Pabpc1 (Polyadenylate-binding protein 1), Mus musculus (entries 1 to 299 of 598)

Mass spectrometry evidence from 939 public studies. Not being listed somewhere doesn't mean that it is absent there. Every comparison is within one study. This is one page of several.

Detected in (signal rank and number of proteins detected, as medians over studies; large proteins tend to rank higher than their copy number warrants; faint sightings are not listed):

round spermatids [no. 40 of 6100 (2 studies, 29 to 52)]
activated CD4+ T cells [no. 39 of 4600 (2 studies, 26 to 52)]
pancreatic epithelial cells [no. 48 of 5400 (1 study)]
reticulocytes [no. 30 of 2000 (1 study)]
lymph node T cells [no. 59 of 7000 (1 study)]
spinal cord neural stem cells [no. 52 of 5400 (1 study)]
blood progenitor cells [no. 65 of 8300 (1 study)]
neocortex [no. 52 of 5100 (1 study)]
Hoxb8-FL cells [no. 37 of 2600 (1 study)]
Ba/F3 cells [no. 55 of 4900 (3 studies, 46 to 64)]
B16 cells [no. 62 of 5600 (1 study)]
spinal cord stem cell cultures [no. 62 of 4900 (1 study)]
LLC cells [no. 66 of 5500 (1 study)]
lung adenocarcinoma cells [no. 67 of 5500 (1 study)]
E0771 cells [no. 70 of 6000 (1 study)]
testis [no. 64 of 4800 (10 studies, middle half 45 to 110)]
B16-F10 cells [no. 81 of 7400 (1 study)]
preCFU-E bone marrow progenitors [no. 63 of 4400 (1 study)]
induced regulatory T cells [no. 61 of 3800 (1 study)]
head [no. 77 of 5800 (1 study)]
spermatogonia [no. 80 of 5900 (2 studies, 77 to 82)]
gastruloids [no. 74 of 5000 (1 study)]
CLU177 cells [no. 69 of 4100 (1 study)]
cytotoxic T cells [no. 96 of 6600 (5 studies, 92 to 130)]
KP-1 cells [no. 72 of 3600 (1 study)]
Th17 cells [no. 82 of 4600 (2 studies, 81 to 82)]
MutuDC cells [no. 98 of 6400 (1 study)]
embryonic stem cells [no. 90 of 4900 (26 studies, middle half 61 to 140)]
fibroblasts [no. 100 of 6400 (2 studies, 96 to 110)]
kidney medullary cells [no. 85 of 4200 (1 study)]
bone marrow inflammatory monocytes [no. 110 of 6700 (1 study)]
activated splenocytes [no. 94 of 5000 (1 study)]
somites [no. 120 of 7500 (1 study)]
T-cell blasts [no. 87 of 4100 (1 study)]
Hoxb8 progenitor cells [no. 95 of 4800 (1 study)]
Th2 cells [no. 120 of 7200 (2 studies, 100 to 130)]
ML-1 cells [no. 120 of 7000 (1 study)]
retinal progenitor cells [no. 98 of 4700 (1 study)]
anterior presomitic mesoderm [no. 120 of 7500 (1 study)]
muscle satellite cells [no. 75 of 2700 (1 study)]
posterior presomitic mesoderm [no. 130 of 7400 (1 study)]
spermatocytes [no. 130 of 7000 (1 study)]
MEF cells [no. 110 of 5100 (1 study)]
LM3 cells [no. 120 of 5800 (1 study)]
bone marrow pro/pre-B cells [no. 100 of 4200 (1 study)]
pluripotent stem cells [no. 130 of 7000 (1 study)]
preMegE bone marrow progenitors [no. 100 of 4200 (1 study)]
thymus [no. 140 of 7800 (3 studies, 110 to 200)]
fetal liver HSPCs [no. 100 of 3800 (1 study)]
activated B cells [no. 150 of 7800 (2 studies, 88 to 210)]
CGR8 cells [no. 130 of 6000 (1 study)]
KPK cells [no. 100 of 3700 (1 study)]
NCU10K cells [no. 100 of 3600 (1 study)]
RAW264.7 cells (Mus musculus with Streptococcus suis) [no. 92 of 2800 (1 study)]
lung tumor-derived cells [no. 77 of 1800 (1 study)]
hematopoietic stem cells [no. 71 of 1500 (3 studies, 69 to 180)]
submandibular gland [no. 110 of 3900 (1 study)]
iKras PDAC cells [no. 140 of 5100 (1 study)]
neural stem cells [no. 110 of 3600 (4 studies, 32 to 140)]
Neuro-2a cells [no. 110 of 3500 (3 studies, 59 to 250)]
AML cells [no. 140 of 5600 (1 study)]
embryo head [no. 170 of 7400 (1 study)]
Pfa1 cells [no. 120 of 4100 (1 study)]
alveolar type 2 cells [no. 120 of 3700 (1 study)]
cortical cultures (Mus musculus with Human alphaherpesvirus 1) [no. 130 of 4100 (1 study)]
tail tendon [no. 98 of 2300 (1 study)]
IMG microglial cells [no. 180 of 7700 (2 studies, 160 to 200)]
pericytes [no. 150 of 5000 (1 study)]
CD8+ T cells [no. 170 of 6500 (15 studies, middle half 94 to 220)]
colon (Mus musculus with Citrobacter rodentium) [no. 150 of 4700 (1 study)]
NIH-3T3 cells [no. 140 of 4600 (8 studies, middle half 130 to 150)]
lung tumor [no. 150 of 5000 (2 studies, 95 to 210)]
MPC3 cells [no. 110 of 2500 (1 study)]
mIMCD-3 cells [no. 160 of 5100 (2 studies, 140 to 170)]
lens [no. 130 of 3100 (2 studies, 120 to 130)]
ovary [no. 190 of 6900 (2 studies, 180 to 200)]
intestinal organoids [no. 160 of 4600 (3 studies, 150 to 190)]
pancreatic cancer organoids [no. 160 of 5100 (1 study)]
embryo [no. 170 of 5400 (2 studies, 79 to 260)]
small cell lung cancer cells [no. 180 of 5700 (1 study)]
blastocyst [no. 150 of 4200 (5 studies, 92 to 420)]
kidney glomerulus [no. 220 of 8800 (1 study)]
neural progenitor cells [no. 120 of 2400 (3 studies, 37 to 140)]
osteoclasts [no. 140 of 3400 (1 study)]
orthotopic ovarian tumor [no. 73 of 930 (1 study)]
embryonic fibroblasts [no. 170 of 4800 (26 studies, middle half 120 to 230)]
inhibitory forebrain neurons [no. 150 of 3800 (1 study)]
lung fibroblasts [no. 200 of 7100 (1 study)]
tenocytes [no. 190 of 6200 (1 study)]
pre-B cells [no. 140 of 3000 (2 studies, 110 to 160)]
BV-2 cells [no. 190 of 6000 (5 studies, 38 to 310)]
Paneth cells [no. 170 of 4600 (1 study)]
AML12 cells [no. 160 of 4100 (3 studies, 140 to 190)]
Paneth cells (Mus musculus with Salmonella enterica) [no. 170 of 4600 (1 study)]
bEnd.3 cells [no. 190 of 5300 (2 studies, 170 to 210)]
TtT/GF cells [no. 110 of 2000 (1 study)]
neuroblastoma tumor [no. 230 of 8200 (2 studies, 230 to 240)]
spleen [no. 200 of 6100 (13 studies, middle half 160 to 400)]
J774A.1 cells [no. 200 of 5900 (1 study)]
forebrain excitatory neurons [no. 180 of 4700 (1 study)]
cortical neurons (Mus musculus with West Nile virus) [no. 190 of 4800 (1 study)]
T cells [no. 190 of 5100 (4 studies, 92 to 280)]
mammary tumor cells [no. 140 of 2800 (2 studies, 57 to 230)]
natural killer cells [no. 180 of 4600 (2 studies, 120 to 240)]
muscle stem cells [no. 210 of 5900 (2 studies, 140 to 270)]
sublingual gland [no. 180 of 3900 (1 study)]
BMA3.1A7 cells [no. 210 of 5500 (1 study)]
lymph node fibroblastic reticular cells [no. 150 of 2800 (1 study)]
cardiac outflow tract [no. 230 of 6200 (1 study)]
hepatoma cells [no. 270 of 8600 (1 study)]
hepatocellular carcinoma tumor [no. 97 of 1100 (1 study)]
C2C12 cells [no. 230 of 6100 (2 studies, 160 to 290)]
forearm bone [no. 240 of 6400 (1 study)]
LSK hematopoietic stem and progenitor cells [no. 120 of 1500 (1 study)]
naive CD4+ T cells [no. 180 of 3500 (4 studies, 110 to 210)]
liver endothelial cells [no. 190 of 4100 (1 study)]
glomeruli [no. 300 of 9700 (1 study)]
RAW264.7 cells [no. 190 of 3800 (6 studies, 140 to 1100)]
cultured hippocampal neurons [no. 200 of 4400 (1 study)]
leukemia stem cells [no. 240 of 6100 (2 studies, 110 to 370)]
preosteoclasts [no. 230 of 5600 (1 study)]
γδT17 cells [no. 240 of 6100 (1 study)]
Pfa1 embryonic fibroblasts [no. 140 of 1900 (1 study)]
primary myoblasts [no. 220 of 5000 (2 studies, 150 to 300)]
alveolar macrophages [no. 200 of 4000 (1 study)]
immortalized bone marrow-derived macrophages [no. 210 of 4400 (5 studies, 75 to 250)]
N9 microglia [no. 260 of 6300 (1 study)]
pelvis [no. 260 of 6100 (1 study)]
MIN6 cells [no. 250 of 5600 (2 studies, 180 to 310)]
NSC-34 cells [no. 260 of 6300 (1 study)]
spleen B cells [no. 250 of 5900 (2 studies, 190 to 310)]
cortical thymic epithelial cells [no. 180 of 2900 (1 study)]
colon epithelium (Mus musculus with Citrobacter rodentium) [no. 260 of 6300 (1 study)]
type II pneumocytes [no. 130 of 1600 (1 study)]
peritoneal exudate cells [no. 230 of 4700 (1 study)]
hippocampal neurons [no. 300 of 8000 (1 study)]
MH22a cells [no. 270 of 6300 (1 study)]
proximal colon [no. 260 of 5900 (1 study)]
cecal submucosal edema [no. 150 of 2100 (1 study)]
dendritic cells [no. 80 of 560 (1 study)]
lacrimal gland [no. 130 of 1500 (1 study)]
cortical projection neurons [no. 130 of 1400 (1 study)]
pancreatic islets [no. 260 of 5500 (7 studies, 54 to 400)]
distal colon [no. 280 of 6000 (1 study)]
germinal vesicle oocytes [no. 220 of 3800 (2 studies, 110 to 340)]
bone marrow neutrophils [no. 220 of 3700 (4 studies, 170 to 250)]
Hoxb8-derived neutrophils [no. 230 of 3900 (1 study)]
peritoneal mast cells [no. 250 of 4700 (1 study)]
CD4+ T cells [no. 280 of 6100 (9 studies, middle half 160 to 320)]
morula [no. 180 of 2400 (4 studies, 160 to 350)]
activated T cells [no. 180 of 2300 (1 study)]
cortical neurons [no. 260 of 4900 (9 studies, middle half 180 to 320)]
granulosa cells [no. 210 of 3200 (1 study)]
embryonic cerebral cortex [no. 290 of 6200 (2 studies, 290 to 300)]
splenic CD4+ T cells [no. 160 of 1700 (1 study)]
hematopoietic progenitor cells [no. 310 of 6600 (1 study)]
bone marrow monocytes [no. 240 of 4100 (1 study)]
Y1 cells [no. 220 of 3400 (1 study)]
colon crypt stem cells [no. 150 of 1600 (1 study)]
skin fibroblasts [no. 290 of 5400 (1 study)]
bone marrow-derived macrophages [no. 240 of 3600 (13 studies, middle half 170 to 350)]
back skin [no. 240 of 3600 (1 study)]
cultured microglia [no. 340 of 7000 (1 study)]
pancreatic beta cells [no. 210 of 2700 (2 studies, 140 to 280)]
paw skin [no. 340 of 6900 (2 studies, 310 to 380)]
kidney abscess (Mus musculus with Staphylococcus aureus) [no. 190 of 2100 (1 study)]
jejunum [no. 290 of 4500 (4 studies, 230 to 1700)]
late 1-cell embryo [no. 310 of 5200 (2 studies, 310 to 320)]
naive CD8+ T cells [no. 300 of 4700 (2 studies, 180 to 410)]
cortical cultures [no. 230 of 2700 (2 studies, 130 to 330)]
ileum [no. 180 of 1600 (3 studies, 110 to 580)]
femur [no. 270 of 3700 (2 studies, 210 to 330)]
calvaria [no. 300 of 4600 (1 study)]
colon [no. 260 of 3300 (12 studies, middle half 210 to 350)]
mast cells [no. 360 of 6600 (1 study)]
immortalized macrophages [no. 270 of 3400 (2 studies, 48 to 480)]
adipose tissue [no. 370 of 6500 (1 study)]
lung endothelial cells [no. 140 of 900 (1 study)]
monocytic MDSCs [no. 200 of 1900 (1 study)]
lens fiber cells [no. 220 of 2300 (1 study)]
colon absorptive progenitor cells [no. 190 of 1600 (1 study)]
reprogrammed hepatocytes [no. 290 of 3800 (1 study)]
B cells [no. 370 of 6000 (3 studies, 200 to 420)]
retina [no. 260 of 3100 (15 studies, middle half 220 to 410)]
cortico-hippocampal neurons [no. 290 of 3800 (1 study)]
pancreatic cancer cells [no. 400 of 7100 (1 study)]
forepaw [no. 280 of 3500 (1 study)]
calvarial osteoblasts [no. 340 of 4800 (1 study)]
midbrain [no. 350 of 5100 (1 study)]
pulmonary artery smooth muscle cells [no. 230 of 2200 (1 study)]
cerebral microvessels [no. 240 of 2300 (1 study)]
cecum [no. 320 of 4200 (1 study)]
late 2-cell embryo [no. 360 of 5200 (2 studies, 330 to 390)]
GT1-7 cells [no. 300 of 3700 (1 study)]
hepatocytes [no. 360 of 5300 (4 studies, 250 to 620)]
microglia [no. 370 of 5600 (10 studies, middle half 290 to 480)]
glomerular endothelial cells [no. 320 of 4000 (1 study)]
macrophages [no. 370 of 5500 (2 studies, 260 to 490)]
colon epithelial cells [no. 350 of 4700 (5 studies, 86 to 410)]
peritoneal macrophages [no. 420 of 6800 (1 study)]
Hoxb8-derived macrophages [no. 360 of 5100 (2 studies, 330 to 400)]
spinal cord macrophages [no. 470 of 8400 (1 study)]
small intestine epithelium [no. 330 of 4200 (2 studies, 320 to 350)]
Hepa 1-6 cells [no. 400 of 6100 (2 studies, 190 to 610)]
astrocytes [no. 430 of 6800 (2 studies, 310 to 550)]
neural retina [no. 410 of 6200 (2 studies, 370 to 460)]
colonic mucus [no. 200 of 1500 (1 study)]
pancreas [no. 360 of 4800 (4 studies, 170 to 580)]
forebrain [no. 360 of 4700 (2 studies, 300 to 420)]
MII oocytes [no. 330 of 3800 (4 studies, 180 to 420)]
dorsal root ganglion [no. 470 of 7900 (3 studies, 300 to 490)]
bone marrow [no. 270 of 2600 (5 studies, 150 to 400)]
dorsal root ganglion macrophages [no. 230 of 1900 (1 study)]
8-cell embryo [no. 240 of 1900 (4 studies, 190 to 260)]
small intestine [no. 390 of 5200 (3 studies, 220 to 610)]
skin [no. 280 of 2600 (4 studies, 220 to 400)]
gastric epithelial cells [no. 370 of 4400 (1 study)]
blood basophils [no. 350 of 3700 (1 study)]
abscess interface (Mus musculus with Staphylococcus aureus) [no. 270 of 2200 (1 study)]
spleen T cells [no. 340 of 3300 (1 study)]
colon secretory progenitor cells [no. 200 of 1100 (1 study)]
heart endothelial cells [no. 170 of 820 (1 study)]
hippocampal slice culture [no. 250 of 1800 (1 study)]
synovial fluid [no. 260 of 2000 (1 study)]
liver [no. 390 of 4300 (98 studies, middle half 300 to 520)]
lung neutrophils [no. 380 of 4000 (2 studies, 290 to 470)]
C2C12 myotubes [no. 370 of 3700 (4 studies, 230 to 920)]
primary hepatocytes [no. 430 of 4900 (2 studies, 230 to 640)]
lung [no. 440 of 5000 (22 studies, middle half 310 to 630)]
trachea [no. 220 of 1300 (1 study)]
stomach [no. 550 of 7700 (3 studies, 350 to 580)]
3T3-L1 adipocytes [no. 340 of 3000 (1 study)]
bone marrow-derived dendritic cells (Mus musculus with Murine coronavirus) [no. 320 of 2600 (1 study)]
dentate gyrus granule cell layer [no. 390 of 3700 (1 study)]
cortical GFP-negative cells [no. 400 of 3900 (2 studies, 340 to 460)]
mesangial cells [no. 390 of 3500 (1 study)]
lineage-negative bone marrow cells [no. 420 of 4000 (1 study)]
skeletal muscle endothelial cells [no. 190 of 810 (1 study)]
thalamus [no. 480 of 5200 (2 studies, 330 to 630)]
hippocampal CA pyramidal cell layer [no. 410 of 3800 (1 study)]
large intestine [no. 580 of 7300 (1 study)]
colon tuft cells [no. 200 of 830 (1 study)]
colon enterocytes [no. 260 of 1500 (1 study)]
diaphragm [no. 530 of 6100 (1 study)]
cardiac endothelial cells [no. 320 of 2100 (1 study)]
bone marrow-derived dendritic cells [no. 370 of 2900 (2 studies, 340 to 400)]
glomerulus [no. 450 of 4200 (5 studies, 330 to 580)]
oocytes [no. 320 of 2000 (7 studies, 49 to 440)]
liver sinusoidal endothelial cells [no. 570 of 6500 (1 study)]
periodontal ligament [no. 160 of 500 (1 study)]
splenic red pulp macrophages [no. 580 of 6400 (1 study)]
intestinal epithelial cells [no. 620 of 7300 (1 study)]
cochlea [no. 260 of 1300 (1 study)]
kidney [no. 500 of 4600 (29 studies, middle half 360 to 690)]
4-cell embryo [no. 310 of 1700 (4 studies, 200 to 390)]
brain [no. 490 of 4400 (46 studies, middle half 350 to 670)]
gonadal white adipocytes [no. 650 of 7600 (1 study)]
C2C12 myoblasts [no. 310 of 1700 (1 study)]
cerebral cortex [no. 510 of 4400 (16 studies, middle half 440 to 600)]
cortical astrocytes [no. 470 of 3900 (2 studies, 470 to 480)]
bone marrow-derived macrophages (Mus musculus with Mycobacterium avium) [no. 360 of 2100 (1 study)]
1-cell embryo [no. 350 of 2000 (2 studies, 320 to 380)]
kidney (Mus musculus with Mouse kidney parvovirus) [no. 360 of 2100 (1 study)]
gonadal adipose tissue [no. 640 of 6400 (1 study)]
hippocampus [no. 510 of 4100 (45 studies, middle half 380 to 620)]
marginal zone B cells [no. 560 of 4900 (1 study)]
intestine [no. 630 of 6000 (4 studies, 400 to 810)]
splenic marginal zone B cells [no. 570 of 4900 (1 study)]
visceral adipose tissue [no. 640 of 6300 (2 studies, 530 to 760)]
primary neurons [no. 590 of 5000 (2 studies, 340 to 840)]
prefrontal cortex [no. 630 of 5600 (4 studies, 220 to 1200)]
myeloid-derived suppressor cells [no. 160 of 340 (1 study)]
EpH4 cells [no. 360 of 1800 (1 study)]
blood myeloid cells [no. 670 of 6000 (1 study)]
thoracic aorta [no. 570 of 4400 (2 studies, 440 to 700)]
striatum [no. 590 of 4700 (11 studies, middle half 500 to 830)]
brainstem [no. 620 of 5000 (2 studies, 380 to 860)]
hypothalamus [no. 550 of 3900 (9 studies, middle half 460 to 680)]
epididymal white adipose tissue [no. 620 of 4800 (5 studies, 280 to 950)]
cerebellum [no. 530 of 3500 (12 studies, middle half 430 to 720)]
liver-recruited macrophages [no. 610 of 4600 (1 study)]
subcutaneous white adipose tissue [no. 700 of 6100 (3 studies, 340 to 750)]
bronchoalveolar lavage fluid [no. 390 of 1900 (2 studies, 190 to 600)]
cornea [no. 290 of 1000 (2 studies, 230 to 340)]
mini-oocytes [no. 710 of 6000 (1 study)]
suprachiasmatic nucleus [no. 360 of 1500 (1 study)]
metaphase II oocytes [no. 380 of 1600 (1 study)]
kidney tubules [no. 730 of 6100 (2 studies, 670 to 780)]
motor cortex [no. 420 of 2100 (1 study)]
sciatic nerve [no. 690 of 5500 (6 studies, 330 to 1300)]
saliva [no. 500 of 2700 (1 study)]
RIL-175 cells [no. 430 of 1900 (1 study)]
cortex [no. 500 of 2500 (5 studies, 230 to 750)]
embryonic heart ventricle [no. 220 of 500 (1 study)]
ventral tegmental area [no. 570 of 3200 (1 study)]
full-grown oocytes [no. 570 of 3200 (2 studies, 300 to 840)]
mixed forebrain culture [no. 580 of 3300 (1 study)]
frontal cortex [no. 750 of 5400 (2 studies, 530 to 970)]
bone marrow stromal cells [no. 290 of 800 (1 study)]